== Proteome response of latently HIV-1-infected human U1 cells to the glutamine antagonist DON [1-228 of 686] ==

U1 cells are a U937-derived promonocytic clone carrying latent HIV-1 provirus. DON (6-diazo-5-oxo-L-norleucine) is a glutamine analogue that irreversibly inhibits glutaminase and glutamine-dependent amidotransferases, including enzymes of nucleotide synthesis. Cells were treated with 12.5 µM DON for 48 h and compared with untreated U1 cells.

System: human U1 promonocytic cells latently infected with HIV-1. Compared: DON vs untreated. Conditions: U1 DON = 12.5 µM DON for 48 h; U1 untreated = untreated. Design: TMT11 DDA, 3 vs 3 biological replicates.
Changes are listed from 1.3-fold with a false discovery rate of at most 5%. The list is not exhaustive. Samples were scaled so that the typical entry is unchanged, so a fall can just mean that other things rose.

Of 6455 proteins compared, 315 were higher and 371 lower in “U1 DON” than in “U1 untreated”.

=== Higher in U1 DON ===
EFHD1 (EF-hand domain-containing protein D1): 3.3-fold, q=0.001; PLIN2 (Perilipin-2): 3-fold, q=7e-05; ALOX5AP (Arachidonate 5-lipoxygenase-activating protein): 2.7-fold, q=0.005; CLEC2A (C-type lectin domain family 2 member A): 2.7-fold, q=0.0003; H3-7 (Histone H3-7): 2.6-fold, q=0.0008; MUTYH (Adenine DNA glycosylase): 2.6-fold, q=0.001; FFAR2 (Free fatty acid receptor 2): 2.5-fold, q=0.007; EPHX1 (Epoxide hydrolase 1): 2.4-fold, q=0.001; RRN3 (RNA polymerase I-specific transcription initiation factor RRN3): 2.4-fold, q=0.0003; IL1RN (Interleukin-1 receptor antagonist protein): 2.4-fold, q=0.0008; CLGN (Calmegin): 2.4-fold, q=0.0002; SCAPER (S phase cyclin A-associated protein in the endoplasmic reticulum): 2.3-fold, q=0.02; CKMT1A (Creatine kinase U-type, mitochondrial): 2.3-fold, q=0.007; TSPYL2 (Testis-specific Y-encoded-like protein 2): 2.2-fold, q=0.006; CKAP2 (Cytoskeleton-associated protein 2): 2.2-fold, q=0.0002; NCF1C (Putative neutrophil cytosol factor 1C): 2.2-fold, q=0.002; RETN (Resistin): 2.2-fold, q=0.0001.
ADGRA2 (Adhesion G protein-coupled receptor A2): 2.2-fold, q=0.03; STX19 (Syntaxin-19): 2.2-fold, q=0.03; MAPK7 (Mitogen-activated protein kinase 7): 2.2-fold, q=0.002; HAO1 (2-Hydroxyacid oxidase 1): 2.1-fold, q=0.02; SERPINB6 (Serpin B6): 2.1-fold, q=0.0002; KIF9 (Kinesin-like protein KIF9): 2.1-fold, q=0.009; FGR (Tyrosine-protein kinase Fgr): 2-fold, q=0.009; ZDHHC17 (Palmitoyltransferase ZDHHC17): 2-fold, q=0.003; MEIOC (Meiosis-specific coiled-coil domain-containing protein MEIOC): 2-fold, q=0.002; CCNDBP1 (Cyclin-D1-binding protein 1): 1.9-fold, q=0.04; E2F8 (Transcription factor E2F8): 1.9-fold, q=0.002; IFI16 (Gamma-interferon-inducible protein 16): 1.9-fold, q=7e-05; PATJ (InaD-like protein): 1.9-fold, q=0.05; LRRC58 (Leucine-rich repeat-containing protein 58): 1.9-fold, q=0.001; RGS22 (Regulator of G-protein signaling 22): 1.9-fold, q=0.002; ABHD3 (Phospholipase ABHD3): 1.9-fold, q=0.001; NKTR (NK-tumor recognition protein): 1.9-fold, q=0.005.
CPNE4 (Copine-4): 1.9-fold, q=0.01; ZNF384 (Zinc finger protein 384): 1.9-fold, q=0.01; JUN (Transcription factor Jun): 1.8-fold, q=0.003; METTL18 (Histidine protein methyltransferase 1 homolog): 1.8-fold, q=0.0002; DNAH5 (Dynein axonemal heavy chain 5): 1.8-fold, q=0.01; PHF1 (PHD finger protein 1): 1.8-fold, q=0.005; ACACB (Acetyl-CoA carboxylase 2): 1.8-fold, q=0.04; TPSAB1 (Tryptase alpha/beta-1): 1.8-fold, q=0.0001; RRM2 (Ribonucleoside-diphosphate reductase subunit M2): 1.8-fold, q=7e-05; PNMA6E (Paraneoplastic antigen Ma6E): 1.8-fold, q=0.0004; DNASE2 (Deoxyribonuclease-2-alpha): 1.8-fold, q=0.0004; SHTN1 (Shootin-1): 1.8-fold, q=0.01; ATP2B2 (Plasma membrane calcium-transporting ATPase 2): 1.8-fold, q=0.02; SEC61B (Protein transport protein Sec61 subunit beta): 1.8-fold, q=0.0008; SH3PXD2A (SH3 and PX domain-containing protein 2A): 1.8-fold, q=0.006; H1-4 (Histone H1.4): 1.8-fold, q=0.02; H4C1 (Histone H4): 1.8-fold, q=0.04.
SERPINB1 (Leukocyte elastase inhibitor): 1.8-fold, q=7e-05; PREX1 (Phosphatidylinositol 3,4,5-trisphosphate-dependent Rac exchanger 1 protein): 1.8-fold, q=0.004; ATF3 (Cyclic AMP-dependent transcription factor ATF-3): 1.7-fold, q=0.004; CD82 (CD82 antigen): 1.7-fold, q=0.003; SQSTM1 (Sequestosome-1): 1.7-fold, q=0.0002; KIF18B (Kinesin-like protein KIF18B): 1.7-fold, q=0.001; CKAP2L (Cytoskeleton-associated protein 2-like): 1.7-fold, q=0.0005; BCAP29 (B-cell receptor-associated protein 29): 1.7-fold, q=0.0007; TOP2A (DNA topoisomerase 2-alpha): 1.7-fold, q=0.02; PRSS3 (Trypsin-3): 1.7-fold, q=0.02; METTL9 (Protein-L-histidine N-pros-methyltransferase): 1.7-fold, q=0.0005; CENPL (Centromere protein L): 1.7-fold, q=0.03; FERRY3 (Ferry endosomal RAB5 effector complex subunit 3): 1.7-fold, q=0.03; XPC (DNA repair protein complementing XP-C cells): 1.7-fold, q=0.004; TYROBP (TYRO protein tyrosine kinase-binding protein): 1.7-fold, q=0.008; PRAF2 (PRA1 family protein 2): 1.7-fold, q=0.004; KIFC1 (Kinesin-like protein KIFC1): 1.7-fold, q=8e-05.
MVP (Major vault protein): 1.7-fold, q=0.0008; HMOX1 (Heme oxygenase 1): 1.6-fold, q=0.003; TMEM63A (Mechanosensitive cation channel TMEM63A): 1.6-fold, q=0.003; SLC29A3 (Equilibrative nucleoside transporter 3): 1.6-fold, q=0.02; FSD1L (FSD1-like protein): 1.6-fold, q=0.005; POLR3GL (DNA-directed RNA polymerase III subunit RPC7-like): 1.6-fold, q=0.009; NAB2 (NGFI-A-binding protein 2): 1.6-fold, q=0.001; L3MBTL2 (Lethal(3)malignant brain tumor-like protein 2): 1.6-fold, q=0.04; CYBB (NADPH oxidase 2): 1.6-fold, q=0.0003; VSIR (V-type immunoglobulin domain-containing suppressor of T-cell activation): 1.6-fold, q=0.001; SELENOH (Selenoprotein H): 1.6-fold, q=0.002; TNFAIP8L3 (Tumor necrosis factor alpha-induced protein 8-like protein 3): 1.6-fold, q=0.03; C18orf32 (UPF0729 protein C18orf32): 1.6-fold, q=0.02; ZMYM1 (Zinc finger MYM-type protein 1): 1.6-fold, q=0.03; SOD2 (Superoxide dismutase [Mn], mitochondrial): 1.6-fold, q=0.008; TIMELESS (Protein timeless homolog): 1.6-fold, q=0.002; RAB33B (Ras-related protein Rab-33B): 1.6-fold, q=0.02.
SIGLEC9 (Sialic acid-binding Ig-like lectin 9): 1.6-fold, q=0.02; ITGAL (Integrin alpha-L): 1.6-fold, q=0.0002; FCER1G (High affinity immunoglobulin epsilon receptor subunit gamma): 1.6-fold, q=0.002; TOP1 (DNA topoisomerase 1): 1.6-fold, q=0.03; SURF1 (Surfeit locus protein 1): 1.6-fold, q=0.01; TGFB1I1 (Transforming growth factor beta-1-induced transcript 1 protein): 1.6-fold, q=0.007; TOP2B (DNA topoisomerase 2-beta): 1.5-fold, q=0.03; EBP (3-beta-hydroxysteroid-Delta(8),Delta(7)-isomerase): 1.5-fold, q=0.02; RHOC (Rho-related GTP-binding protein RhoC): 1.5-fold, q=0.009; SRBD1 (S1 RNA-binding domain-containing protein 1): 1.5-fold, q=0.001; FBXL12 (F-box/LRR-repeat protein 12): 1.5-fold, q=0.004; NUCB1 (Nucleobindin-1): 1.5-fold, q=0.001; MACROH2A1 (Core histone macro-H2A.1): 1.5-fold, q=0.003; NMI (N-myc-interactor): 1.5-fold, q=0.002; HECTD4 (Probable E3 ubiquitin-protein ligase HECTD4): 1.5-fold, q=0.02; SIGLEC5 (Sialic acid-binding Ig-like lectin 5): 1.5-fold, q=0.0009; CBX5 (Chromobox protein homolog 5): 1.5-fold, q=0.0003.
ZMYND11 (Zinc finger MYND domain-containing protein 11): 1.5-fold, q=0.01; H1-3 (Histone H1.3): 1.5-fold, q=0.02; H1-2 (Histone H1.2): 1.5-fold, q=0.0004; BDH2 (Dehydrogenase/reductase SDR family member 6): 1.5-fold, q=0.001; RBM47 (RNA-binding protein 47): 1.5-fold, q=0.004; TNFAIP8L2 (Tumor necrosis factor alpha-induced protein 8-like protein 2): 1.5-fold, q=0.002; LNPK (Endoplasmic reticulum junction formation protein lunapark): 1.5-fold, q=0.0003; BAZ1B (Tyrosine-protein kinase BAZ1B): 1.5-fold, q=0.03; ARHGAP25 (Rho GTPase-activating protein 25): 1.5-fold, q=0.0002; NIT1 (Deaminated glutathione amidase): 1.5-fold, q=0.03; MBD4 (Methyl-CpG-binding domain protein 4): 1.5-fold, q=0.02; NEMP1 (Nuclear envelope integral membrane protein 1): 1.5-fold, q=0.03.

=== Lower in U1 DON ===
SERF2 (Small EDRK-rich factor 2): 3.3-fold, q=7e-05; GLUL (Glutamine synthetase): 2.8-fold, q=0.0003; PRTN3 (Myeloblastin): 2.7-fold, q=0.0002; CUEDC2 (CUE domain-containing protein 2): 2.6-fold, q=0.001; SCD (Stearoyl-CoA desaturase): 2.6-fold, q=0.0003; LLPH (Protein LLP homolog): 2.6-fold, q=9e-05; SLIRP (SRA stem-loop-interacting RNA-binding protein, mitochondrial): 2.5-fold, q=7e-05; FADS2 (Acyl-CoA 6-desaturase): 2.5-fold, q=0.0003; PTMA (Prothymosin alpha): 2.4-fold, q=7e-05; PDCD4 (Programmed cell death protein 4): 2.4-fold, q=0.0001; CST3 (Cystatin-C): 2.4-fold, q=0.0002.
ZC3H11B (Zinc finger CCCH domain-containing protein 11B): 2.4-fold, q=0.004; RPS29 (Small ribosomal subunit protein uS14): 2.4-fold, q=0.001; CCDC137 (Coiled-coil domain-containing protein 137): 2.3-fold, q=0.0004; NOL7 (U3 small nucleolar RNA-associated protein NOL7): 2.3-fold, q=0.0002; LRPAP1 (Alpha-2-macroglobulin receptor-associated protein): 2.3-fold, q=5e-05; WDR46 (WD repeat-containing protein 46): 2.3-fold, q=0.0004; TMSB4X (Thymosin beta-4): 2.2-fold, q=0.0002; LRPPRC (Leucine-rich PPR motif-containing protein, mitochondrial): 2.2-fold, q=5e-05; OBI1 (ORC ubiquitin ligase 1): 2.2-fold, q=7e-05; PROCR (Endothelial protein C receptor): 2.2-fold, q=0.0004; RAD51B (DNA repair protein RAD51 homolog 2): 2.2-fold, q=0.005.
LTV1 (Protein LTV1 homolog): 2.1-fold, q=7e-05; SLX9 (Ribosome biogenesis protein SLX9 homolog): 2.1-fold, q=0.003; GTPBP10 (GTP-binding protein 10): 2.1-fold, q=0.0006; ZNF706 (Zinc finger protein 706): 2.1-fold, q=7e-05; TMSB10 (Thymosin beta-10): 2.1-fold, q=7e-05; SURF6 (Surfeit locus protein 6): 2.1-fold, q=0.0007; GNL3 (Guanine nucleotide-binding protein-like 3): 2.1-fold, q=0.0007; RSL1D1 (Ribosomal L1 domain-containing protein 1): 2.1-fold, q=7e-05; BST2 (Bone marrow stromal antigen 2): 2-fold, q=0.0002; EIF4H (Eukaryotic translation initiation factor 4H): 2-fold, q=7e-05; NOP16 (Nucleolar protein 16): 2-fold, q=8e-05.
MTERF3 (Transcription termination factor 3, mitochondrial): 2-fold, q=0.0006; FCF1 (rRNA-processing protein FCF1 homolog): 2-fold, q=0.002; MPHOSPH10 (U3 small nucleolar ribonucleoprotein protein MPP10): 2-fold, q=8e-05; MALSU1 (Mitochondrial assembly of ribosomal large subunit protein 1): 2-fold, q=0.0007; C19orf53 (Leydig cell tumor 10 kDa protein homolog): 2-fold, q=0.0003; BMS1 (Ribosome biogenesis protein BMS1 homolog): 1.9-fold, q=0.0001; UTP14A (U3 small nucleolar RNA-associated protein 14 homolog A): 1.9-fold, q=0.0001; UTP6 (U3 small nucleolar RNA-associated protein 6 homolog): 1.9-fold, q=7e-05; TIMM8B (Mitochondrial import inner membrane translocase subunit Tim8 B): 1.9-fold, q=7e-05; UTP11 (Probable U3 small nucleolar RNA-associated protein 11): 1.9-fold, q=0.002; RPL37 (Large ribosomal subunit protein eL37): 1.9-fold, q=0.0001.
IVNS1ABP (Influenza virus NS1A-binding protein): 1.9-fold, q=0.0009; PAIP2 (Polyadenylate-binding protein-interacting protein 2): 1.9-fold, q=8e-05; UTP18 (U3 small nucleolar RNA-associated protein 18 homolog): 1.8-fold, q=0.0009; DCAF13 (DDB1- and CUL4-associated factor 13): 1.8-fold, q=0.007; NSA2 (Ribosome biogenesis protein NSA2 homolog): 1.8-fold, q=0.0002; RPS19 (Small ribosomal subunit protein eS19): 1.8-fold, q=7e-05; RPL22L1 (Ribosomal protein eL22-like): 1.8-fold, q=0.004; DDX56 (Probable ATP-dependent RNA helicase DDX56): 1.8-fold, q=7e-05; ZCCHC9 (Zinc finger CCHC domain-containing protein 9): 1.8-fold, q=0.001; BYSL (Bystin): 1.8-fold, q=7e-05; CD151 (CD151 antigen): 1.8-fold, q=0.0004.
CLEC11A (C-type lectin domain family 11 member A): 1.8-fold, q=0.003; IREB2 (Iron-responsive element-binding protein 2): 1.8-fold, q=0.007; ZFAND5 (AN1-type zinc finger protein 5): 1.8-fold, q=0.001; SSNA1 (Microtubule nucleation factor SSNA1): 1.8-fold, q=0.0003; NOP14 (Nucleolar protein 14): 1.8-fold, q=0.0002; NDEL1 (Nuclear distribution protein nudE-like 1): 1.8-fold, q=0.02; ZNF451 (E3 SUMO-protein ligase ZNF451): 1.7-fold, q=0.0003; RBM28 (RNA-binding protein 28): 1.7-fold, q=0.0002; KPNA2 (Importin subunit alpha-1): 1.7-fold, q=7e-05; SIL1 (Nucleotide exchange factor SIL1): 1.7-fold, q=0.001; GNL2 (Nucleolar GTP-binding protein 2): 1.7-fold, q=0.0007.
CHURC1 (Protein Churchill): 1.7-fold, q=0.002; PDAP1 (28 kDa heat- and acid-stable phosphoprotein): 1.7-fold, q=7e-05; CST7 (Cystatin-F): 1.7-fold, q=0.0008; SPART (Spartin): 1.7-fold, q=7e-05; MEX3C (RNA-binding E3 ubiquitin-protein ligase MEX3C): 1.7-fold, q=0.05; TCF3 (Transcription factor E2-alpha): 1.7-fold, q=0.03; MZT2B (Mitotic-spindle organizing protein 2B): 1.7-fold, q=0.002; DNTTIP2 (Deoxynucleotidyltransferase terminal-interacting protein 2): 1.7-fold, q=0.0001; MRPL9 (Large ribosomal subunit protein bL9m): 1.7-fold, q=0.0002; NOPCHAP1 (NOP protein chaperone 1): 1.7-fold, q=0.002; FAU (Ubiquitin-like FUBI-ribosomal protein eS30 fusion protein): 1.7-fold, q=0.0007.
DDX27 (Probable ATP-dependent RNA helicase DDX27): 1.7-fold, q=0.0001; PYCR2 (Pyrroline-5-carboxylate reductase 2): 1.7-fold, q=0.0004; FAM32A (Protein FAM32A): 1.7-fold, q=0.03; DDX28 (Probable ATP-dependent RNA helicase DDX28): 1.7-fold, q=0.01; HLTF (Helicase-like transcription factor): 1.7-fold, q=0.001; TBRG4 (FAST kinase domain-containing protein 4): 1.7-fold, q=0.0002; PWP1 (Periodic tryptophan protein 1 homolog): 1.7-fold, q=0.0002; EBNA1BP2 (Probable rRNA-processing protein EBP2): 1.7-fold, q=8e-05; RPS21 (Small ribosomal subunit protein eS21): 1.7-fold, q=0.0002; SIRPA (Tyrosine-protein phosphatase non-receptor type substrate 1): 1.6-fold, q=0.0005; RRM1 (Ribonucleoside-diphosphate reductase large subunit): 1.6-fold, q=8e-05.
CTSG (Cathepsin G): 1.6-fold, q=0.002; MRPL11 (Large ribosomal subunit protein uL11m): 1.6-fold, q=0.0003; RPL15 (Large ribosomal subunit protein eL15): 1.6-fold, q=0.0002; EDF1 (Endothelial differentiation-related factor 1): 1.6-fold, q=0.0001; FAM136A (Protein FAM136A): 1.6-fold, q=0.0002; UBL5 (Ubiquitin-like protein 5): 1.6-fold, q=0.0005; PRORP (Mitochondrial ribonuclease P catalytic subunit): 1.6-fold, q=0.005; EEF2K (Eukaryotic elongation factor 2 kinase): 1.6-fold, q=0.0008; PEA15 (Astrocytic phosphoprotein PEA-15): 1.6-fold, q=0.0002; CD93 (Complement component C1q receptor): 1.6-fold, q=0.0003; REXO4 (RNA exonuclease 4): 1.6-fold, q=0.0002.
RRP36 (Ribosomal RNA processing protein 36 homolog): 1.6-fold, q=0.01; RBM3 (RNA-binding protein 3): 1.6-fold, q=0.0004; CHCHD2 (Coiled-coil-helix-coiled-coil-helix domain-containing protein 2): 1.6-fold, q=0.0004; ACTC1 (Actin, alpha cardiac muscle 1): 1.6-fold, q=0.0001; B2M (Beta-2-microglobulin): 1.6-fold, q=0.0003; H1-10 (Histone H1.10): 1.6-fold, q=0.001; LAMC1 (Laminin subunit gamma-1): 1.6-fold, q=0.03; BTF3 (Transcription factor BTF3): 1.6-fold, q=0.0004; SLC25A29 (Mitochondrial basic amino acids transporter): 1.6-fold, q=0.003; MRPL17 (Large ribosomal subunit protein bL17m): 1.6-fold, q=0.0004; SSH2 (Protein phosphatase Slingshot homolog 2): 1.6-fold, q=0.006.
NOL6 (Nucleolar protein 6): 1.6-fold, q=0.0002; RPS18 (Small ribosomal subunit protein uS13): 1.6-fold, q=0.0001; KMT2A (Histone-lysine N-methyltransferase 2A): 1.6-fold, q=0.02; JPT1 (Jupiter microtubule associated homolog 1): 1.6-fold, q=0.0002.

Ribosome biogenesis factors such as NOL7, GNL3, LTV1, SURF6, WDR46 and SLX9 fall, as do glutamine synthetase and the fatty acid desaturases SCD and FADS2. The lipid droplet protein perilipin-2 rises.